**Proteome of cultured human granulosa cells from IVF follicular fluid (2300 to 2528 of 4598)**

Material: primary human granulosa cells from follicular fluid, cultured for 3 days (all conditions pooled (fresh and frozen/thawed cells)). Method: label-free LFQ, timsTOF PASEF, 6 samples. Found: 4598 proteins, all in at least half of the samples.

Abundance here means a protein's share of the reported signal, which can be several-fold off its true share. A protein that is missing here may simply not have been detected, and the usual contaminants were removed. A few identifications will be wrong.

| Gene | Protein name | Share (ppm) | Found in |
| --- | --- | --- | --- |
| LNPEP | Leucyl-cystinyl aminopeptidase | 48 | 6/6 |
| TERF2IP | Telomeric repeat-binding factor 2-interacting protein 1 | 48 | 6/6 |
| PMVK | Phosphomevalonate kinase | 48 | 6/6 |
| TNFAIP8L3 | Tumor necrosis factor alpha-induced protein 8-like protein 3 | 48 | 6/6 |
| NUDCD1 | NudC domain-containing protein 1 | 48 | 6/6 |
| PPIL1 | Peptidyl-prolyl cis-trans isomerase-like 1 | 48 | 6/6 |
| SNX9 | Sorting nexin-9 | 48 | 6/6 |
| LGALS3 | Galectin-3 | 48 | 6/6 |
| MRPS2 | Small ribosomal subunit protein uS2m | 48 | 6/6 |
| AMPD2 | AMP deaminase 2 | 48 | 6/6 |
| EDEM3 | ER degradation-enhancing alpha-mannosidase-like protein 3 | 48 | 6/6 |
| PHF5A | PHD finger-like domain-containing protein 5A | 48 | 6/6 |
| PPP4R3A | Serine/threonine-protein phosphatase 4 regulatory subunit 3A | 48 | 6/6 |
| RBM12 | RNA-binding protein 12 | 47 | 6/6 |
| SPNS1 | Protein spinster homolog 1 | 47 | 6/6 |
| RIDA | 2-iminobutanoate/2-iminopropanoate deaminase | 47 | 5/6 |
| PNN | Pinin | 47 | 6/6 |
| NDUFS8 | NADH dehydrogenase [ubiquinone] iron-sulfur protein 8, mitochondrial | 47 | 6/6 |
| ZPR1 | Zinc finger protein ZPR1 | 47 | 5/6 |
| GTF2F1 | General transcription factor IIF subunit 1 | 47 | 5/6 |
| STX8 | Syntaxin-8 | 47 | 6/6 |
| LEMD3 | Inner nuclear membrane protein Man1 | 47 | 6/6 |
| CAB39 | Calcium-binding protein 39 | 47 | 6/6 |
| RPS15A | Small ribosomal subunit protein uS8 | 47 | 6/6 |
| PPP1R9B | Neurabin-2 | 47 | 6/6 |
| PIP4K2C | Phosphatidylinositol 5-phosphate 4-kinase type-2 gamma | 47 | 6/6 |
| PIN1 | Peptidyl-prolyl cis-trans isomerase NIMA-interacting 1 | 47 | 6/6 |
| GPHN | Gephyrin | 47 | 6/6 |
| PITPNB | Phosphatidylinositol transfer protein beta isoform | 47 | 6/6 |
| NUP153 | Nuclear pore complex protein Nup153 | 47 | 6/6 |
| NUBP2 | Cytosolic Fe-S cluster assembly factor NUBP2 | 47 | 6/6 |
| HMOX1 | Heme oxygenase 1 | 47 | 6/6 |
| MACROD1 | ADP-ribose glycohydrolase MACROD1 | 47 | 6/6 |
| ADD3 | Gamma-adducin | 47 | 6/6 |
| KDSR | 3-ketodihydrosphingosine reductase | 47 | 6/6 |
| BET1 | BET1 homolog | 47 | 6/6 |
| FAM114A2 | Protein FAM114A2 | 47 | 6/6 |
| ABI1 | Abl interactor 1 | 47 | 6/6 |
| SUN2 | SUN domain-containing protein 2 | 47 | 6/6 |
| RAB1B/RAB1C | Ras-related protein Rab-1B | 47 | 6/6 |
| COQ8B | Atypical kinase COQ8B, mitochondrial | 46 | 6/6 |
| ERGIC3 | Endoplasmic reticulum-Golgi intermediate compartment protein 3 | 46 | 6/6 |
| ARMC9 | LisH domain-containing protein ARMC9 | 46 | 4/6 |
| GFPT2 | Glutamine--fructose-6-phosphate aminotransferase [isomerizing] 2 | 46 | 6/6 |
| FKBP14 | Peptidyl-prolyl cis-trans isomerase FKBP14 | 46 | 6/6 |
| CELF1 | CUGBP Elav-like family member 1 | 46 | 6/6 |
| ATOX1 | Copper transport protein ATOX1 | 46 | 6/6 |
| FARP1 | FERM, ARHGEF and pleckstrin domain-containing protein 1 | 46 | 6/6 |
| GRINA | Protein lifeguard 1 | 46 | 6/6 |
| HAT1 | Histone acetyltransferase type B catalytic subunit | 46 | 6/6 |
| EXOC6B | Exocyst complex component 6B | 46 | 6/6 |
| RFT1 | Man(5)GlcNAc(2)-PP-dolichol translocation protein RFT1 | 46 | 6/6 |
| HARS2 | Histidine--tRNA ligase, mitochondrial | 46 | 6/6 |
| ADRM1 | Proteasomal ubiquitin receptor ADRM1 | 46 | 5/6 |
| EPS8 | Epidermal growth factor receptor kinase substrate 8 | 46 | 6/6 |
| RPS6KA3 | Ribosomal protein S6 kinase alpha-3 | 46 | 6/6 |
| BMS1 | Ribosome biogenesis protein BMS1 homolog | 46 | 6/6 |
| GSTM4 | Glutathione S-transferase Mu 4 | 46 | 6/6 |
| MRPS35 | Small ribosomal subunit protein mS35 | 46 | 6/6 |
| PCF11 | Pre-mRNA cleavage complex 2 protein Pcf11 | 46 | 5/6 |
| LARP4 | La-related protein 4 | 46 | 6/6 |
| ELAC2 | Zinc phosphodiesterase ELAC protein 2 | 46 | 6/6 |
| LRRC8C | Volume-regulated anion channel subunit LRRC8C | 46 | 6/6 |
| NDUFS4 | NADH dehydrogenase [ubiquinone] iron-sulfur protein 4, mitochondrial | 46 | 6/6 |
| POLR2H | DNA-directed RNA polymerases I, II, and III subunit RPABC3 | 46 | 6/6 |
| BCS1L | Mitochondrial chaperone BCS1 | 46 | 6/6 |
| POP1 | Ribonucleases P/MRP protein subunit POP1 | 46 | 6/6 |
| NDUFAF2 | NADH dehydrogenase [ubiquinone] 1 alpha subcomplex assembly factor 2 | 46 | 6/6 |
| PCYT1A | Choline-phosphate cytidylyltransferase A | 46 | 6/6 |
| VPS26B | Vacuolar protein sorting-associated protein 26B | 46 | 6/6 |
| ANKRD17 | Ankyrin repeat domain-containing protein 17 | 45 | 6/6 |
| PPP2R5E | Serine/threonine-protein phosphatase 2A 56 kDa regulatory subunit epsilon isoform | 45 | 6/6 |
| SLTM | SAFB-like transcription modulator | 45 | 6/6 |
| RANBP6 | Ran-binding protein 6 | 45 | 6/6 |
| ZNF185 | Zinc finger protein 185 | 45 | 6/6 |
| HERC4 | Probable E3 ubiquitin-protein ligase HERC4 | 45 | 6/6 |
| EIF4G3 | Eukaryotic translation initiation factor 4 gamma 3 | 45 | 6/6 |
| UBE2V2 | Ubiquitin-conjugating enzyme E2 variant 2 | 45 | 6/6 |
| NME3 | Nucleoside diphosphate kinase 3 | 45 | 6/6 |
| MFGE8 | Lactadherin | 45 | 6/6 |
| RPL24 | Large ribosomal subunit protein eL24 | 45 | 6/6 |
| SCAMP2 | Secretory carrier-associated membrane protein 2 | 45 | 6/6 |
| PDK1 | [Pyruvate dehydrogenase (acetyl-transferring)] kinase isozyme 1, mitochondrial | 45 | 6/6 |
| SIAE | Sialate O-acetylesterase | 45 | 6/6 |
| COMMD2 | COMM domain-containing protein 2 | 45 | 6/6 |
| LCLAT1 | Lysocardiolipin acyltransferase 1 | 45 | 6/6 |
| PDLIM7 | PDZ and LIM domain protein 7 | 45 | 6/6 |
| SLC12A4 | Solute carrier family 12 member 4 | 45 | 6/6 |
| SPTLC2 | Serine palmitoyltransferase 2 | 45 | 6/6 |
| HMBS | Porphobilinogen deaminase | 45 | 6/6 |
| CNPY3 | Protein canopy homolog 3 | 45 | 6/6 |
| ALG5 | Dolichyl-phosphate beta-glucosyltransferase | 45 | 6/6 |
| IGF2BP2 | Insulin-like growth factor 2 mRNA-binding protein 2 | 45 | 6/6 |
| USP10 | Ubiquitin carboxyl-terminal hydrolase 10 | 45 | 6/6 |
| CST3 | Cystatin-C | 45 | 6/6 |
| GNE | Bifunctional UDP-N-acetylglucosamine 2-epimerase/N-acetylmannosamine kinase | 44 | 6/6 |
| VPS11 | Vacuolar protein sorting-associated protein 11 homolog | 44 | 6/6 |
| VASP | Vasodilator-stimulated phosphoprotein | 44 | 6/6 |
| PBDC1 | Protein PBDC1 | 44 | 6/6 |
| RRP9 | U3 small nucleolar RNA-interacting protein 2 | 44 | 6/6 |
| NUP54 | Nucleoporin p54 | 44 | 6/6 |
| CTNNAL1 | Alpha-catulin | 44 | 5/6 |
| DIPK2A | Divergent protein kinase domain 2A | 44 | 6/6 |
| NNMT | Nicotinamide N-methyltransferase | 44 | 6/6 |
| CHST3 | Carbohydrate sulfotransferase 3 | 44 | 6/6 |
| FHOD1 | FH1/FH2 domain-containing protein 1 | 44 | 6/6 |
| YTHDF3 | YTH domain-containing family protein 3 | 44 | 6/6 |
| KCTD12 | BTB/POZ domain-containing protein KCTD12 | 44 | 6/6 |
| CTNNBL1 | Beta-catenin-like protein 1 | 44 | 6/6 |
| PNPLA2 | Patatin-like phospholipase domain-containing protein 2 | 44 | 6/6 |
| RMDN3 | Regulator of microtubule dynamics protein 3 | 44 | 6/6 |
| SAFB2 | Scaffold attachment factor B2 | 44 | 6/6 |
| STAMBP | STAM-binding protein | 44 | 6/6 |
| FXR2 | RNA-binding protein FXR2 | 44 | 6/6 |
| PFDN6 | Prefoldin subunit 6 | 44 | 5/6 |
| SBDS | Ribosome maturation protein SBDS | 44 | 6/6 |
| BST2 | Bone marrow stromal antigen 2 | 44 | 6/6 |
| THOP1 | Thimet oligopeptidase | 44 | 6/6 |
| EXOC3 | Exocyst complex component 3 | 44 | 6/6 |
| EXOC2 | Exocyst complex component 2 | 43 | 6/6 |
| COL1A2 | Collagen alpha-2(I) chain | 43 | 5/6 |
| ASL | Argininosuccinate lyase | 43 | 6/6 |
| MECR | Enoyl-[acyl-carrier-protein] reductase, mitochondrial | 43 | 6/6 |
| DHRS7B | Dehydrogenase/reductase SDR family member 7B | 43 | 6/6 |
| WDR82 | WD repeat-containing protein 82 | 43 | 6/6 |
| TIGAR | Fructose-2,6-bisphosphatase TIGAR | 43 | 6/6 |
| C19orf25 | UPF0449 protein C19orf25 | 43 | 6/6 |
| NUP188 | Nucleoporin NUP188 | 43 | 6/6 |
| NDUFB5 | NADH dehydrogenase [ubiquinone] 1 beta subcomplex subunit 5, mitochondrial | 43 | 6/6 |
| STAG2 | Cohesin subunit SA-2 | 43 | 6/6 |
| CNPY4 | Protein canopy homolog 4 | 43 | 6/6 |
| PPP6C | Serine/threonine-protein phosphatase 6 catalytic subunit | 43 | 6/6 |
| ABHD16A | Phosphatidylserine lipase ABHD16A | 43 | 6/6 |
| LMCD1 | LIM and cysteine-rich domains protein 1 | 43 | 6/6 |
| GSTT2B/GSTT2 | Glutathione S-transferase theta-2B | 43 | 6/6 |
| B3GAT3 | Galactosylgalactosylxylosylprotein 3-beta-glucuronosyltransferase 3 | 43 | 6/6 |
| HERC2 | E3 ubiquitin-protein ligase HERC2 | 43 | 6/6 |
| QPCTL | Glutaminyl-peptide cyclotransferase-like protein | 43 | 6/6 |
| ARHGAP18 | Rho GTPase-activating protein 18 | 43 | 6/6 |
| DYNLT3 | Dynein light chain Tctex-type 3 | 43 | 6/6 |
| MECP2 | Methyl-CpG-binding protein 2 | 43 | 6/6 |
| DPM1 | Dolichol-phosphate mannosyltransferase subunit 1 | 43 | 6/6 |
| ELMO2 | Engulfment and cell motility protein 2 | 42 | 6/6 |
| STX4 | Syntaxin-4 | 42 | 6/6 |
| LCP1 | Plastin-2 | 42 | 6/6 |
| DRG1 | Developmentally-regulated GTP-binding protein 1 | 42 | 6/6 |
| YTHDF2 | YTH domain-containing family protein 2 | 42 | 6/6 |
| DHX29 | ATP-dependent RNA helicase DHX29 | 42 | 6/6 |
| ATPAF1 | ATP synthase mitochondrial F1 complex assembly factor 1 | 42 | 6/6 |
| SNRPN/SNRPB | Small nuclear ribonucleoprotein-associated protein N | 42 | 6/6 |
| RBM26 | RNA-binding protein 26 | 42 | 6/6 |
| COG5 | Conserved oligomeric Golgi complex subunit 5 | 42 | 6/6 |
| SURF1 | Surfeit locus protein 1 | 42 | 6/6 |
| EPS8L2 | Epidermal growth factor receptor kinase substrate 8-like protein 2 | 42 | 6/6 |
| ACP6 | Lysophosphatidic acid phosphatase type 6 | 42 | 6/6 |
| CDC73 | Parafibromin | 42 | 6/6 |
| PES1 | Pescadillo homolog | 42 | 6/6 |
| LARS2 | Leucine--tRNA ligase, mitochondrial | 42 | 6/6 |
| DIS3L2 | DIS3-like exonuclease 2 | 42 | 6/6 |
| RABGAP1 | Rab GTPase-activating protein 1 | 42 | 6/6 |
| CUL5 | Cullin-5 | 42 | 6/6 |
| FRMD8 | FERM domain-containing protein 8 | 42 | 6/6 |
| DPM3 | Dolichol-phosphate mannosyltransferase subunit 3 | 42 | 6/6 |
| THOC6 | THO complex subunit 6 | 42 | 6/6 |
| PDPR | Pyruvate dehydrogenase phosphatase regulatory subunit, mitochondrial | 41 | 6/6 |
| ATRX | Transcriptional regulator ATRX | 41 | 6/6 |
| HTATSF1 | 17S U2 SnRNP complex component HTATSF1 | 41 | 6/6 |
| BABAM2 | BRISC and BRCA1-A complex member 2 | 41 | 6/6 |
| CCDC124 | Coiled-coil domain-containing protein 124 | 41 | 6/6 |
| PRAF2 | PRA1 family protein 2 | 41 | 6/6 |
| LSM3 | U6 snRNA-associated Sm-like protein LSm3 | 41 | 6/6 |
| ATP11A | Phospholipid-transporting ATPase IH | 41 | 6/6 |
| NUP37 | Nucleoporin Nup37 | 41 | 6/6 |
| FAM20B | Glycosaminoglycan xylosylkinase | 41 | 6/6 |
| RDH13 | Retinol dehydrogenase 13 | 41 | 6/6 |
| GPAT4 | Glycerol-3-phosphate acyltransferase 4 | 41 | 6/6 |
| PYCR2 | Pyrroline-5-carboxylate reductase 2 | 41 | 6/6 |
| GXYLT1 | Glucoside xylosyltransferase 1 | 41 | 6/6 |
| ATP6V1G1 | V-type proton ATPase subunit G 1 | 41 | 5/6 |
| PARP14 | Protein mono-ADP-ribosyltransferase PARP14 | 41 | 6/6 |
| TXNL4A | Thioredoxin-like protein 4A | 41 | 6/6 |
| GFM2 | Ribosome-releasing factor 2, mitochondrial | 41 | 6/6 |
| ABCF2 | ATP-binding cassette sub-family F member 2 | 41 | 6/6 |
| GNPAT | Dihydroxyacetone phosphate acyltransferase | 41 | 6/6 |
| GOSR1 | Golgi SNAP receptor complex member 1 | 41 | 6/6 |
| TCEAL3/TCEAL5 | Transcription elongation factor A protein-like 3 | 41 | 6/6 |
| SLC7A5 | Large neutral amino acids transporter small subunit 1 | 41 | 6/6 |
| GUK1 | Guanylate kinase | 41 | 6/6 |
| APOBEC3C | DNA dC->dU-editing enzyme APOBEC-3C | 41 | 6/6 |
| GAMT | Guanidinoacetate N-methyltransferase | 41 | 5/6 |
| THOC3 | THO complex subunit 3 | 41 | 6/6 |
| MFN1 | Mitofusin-1 | 41 | 6/6 |
| FXYD6 | FXYD domain-containing ion transport regulator 6 | 41 | 5/6 |
| GALC | Galactocerebrosidase | 41 | 6/6 |
| DMD | Dystrophin | 41 | 5/6 |
| MAD1L1 | Mitotic spindle assembly checkpoint protein MAD1 | 41 | 6/6 |
| SLC35F6 | Solute carrier family 35 member F6 | 41 | 6/6 |
| SP100 | Nuclear autoantigen Sp-100 | 40 | 6/6 |
| DHX36 | ATP-dependent DNA/RNA helicase DHX36 | 40 | 6/6 |
| AUP1 | Lipid droplet-regulating VLDL assembly factor AUP1 | 40 | 6/6 |
| SNX17 | Sorting nexin-17 | 40 | 6/6 |
| ELOVL1 | Very long chain fatty acid elongase 1 | 40 | 6/6 |
| ROBO1 | Roundabout homolog 1 | 40 | 6/6 |
| COPS7B | COP9 signalosome complex subunit 7b | 40 | 6/6 |
| RPS16 | Small ribosomal subunit protein uS9 | 40 | 5/6 |
| NXF1 | Nuclear RNA export factor 1 | 40 | 6/6 |
| GALE | UDP-glucose 4-epimerase | 40 | 6/6 |
| ITGA7 | Integrin alpha-7 | 40 | 6/6 |
| CCDC51 | Mitochondrial potassium channel | 40 | 6/6 |
| EIF2B5 | Translation initiation factor eIF2B subunit epsilon | 40 | 6/6 |
| RRP8 | Ribosomal RNA-processing protein 8 | 40 | 6/6 |
| HEBP2 | Heme-binding protein 2 | 40 | 5/6 |
| TRNT1 | CCA tRNA nucleotidyltransferase 1, mitochondrial | 40 | 6/6 |
| FXN | Frataxin, mitochondrial | 40 | 6/6 |
| RALGAPA2 | Ral GTPase-activating protein subunit alpha-2 | 40 | 6/6 |
| TFIP11 | Tuftelin-interacting protein 11 | 40 | 6/6 |
| PRPF3 | U4/U6 small nuclear ribonucleoprotein Prp3 | 40 | 6/6 |
| SERPINB5 | Serpin B5 | 40 | 6/6 |
| OSBPL9 | Oxysterol-binding protein-related protein 9 | 40 | 6/6 |
| ENPP4 | Bis(5'-adenosyl)-triphosphatase ENPP4 | 40 | 6/6 |
| BLVRA | Biliverdin reductase A | 40 | 6/6 |
| COBLL1 | Cordon-bleu protein-like 1 | 40 | 6/6 |
| RNF2 | E3 ubiquitin-protein ligase RING2 | 40 | 6/6 |
| SRPK2 | SRSF protein kinase 2 | 40 | 6/6 |
| NDUFA2 | NADH dehydrogenase [ubiquinone] 1 alpha subcomplex subunit 2 | 40 | 4/6 |
| PWP2 | Periodic tryptophan protein 2 homolog | 40 | 6/6 |
| RAB20 | Ras-related protein Rab-20 | 39 | 6/6 |
| PIR | Pirin | 39 | 6/6 |
| DDX23 | Probable ATP-dependent RNA helicase DDX23 | 39 | 6/6 |